**LOC101249417 – phosphoglycolate phosphatase, Solanum lycopersicum [A0A3Q7IQB7]**

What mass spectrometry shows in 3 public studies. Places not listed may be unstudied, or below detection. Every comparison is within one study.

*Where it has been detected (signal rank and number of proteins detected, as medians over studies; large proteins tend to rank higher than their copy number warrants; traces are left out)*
leaf | no. 590 of 2100 (1 study)

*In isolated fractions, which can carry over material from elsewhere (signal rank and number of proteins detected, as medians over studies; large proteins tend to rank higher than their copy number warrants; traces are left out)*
leaf, apoplast | no. 150 of 520 (1 study)
phloem exudate | no. 480 of 1900 (1 study)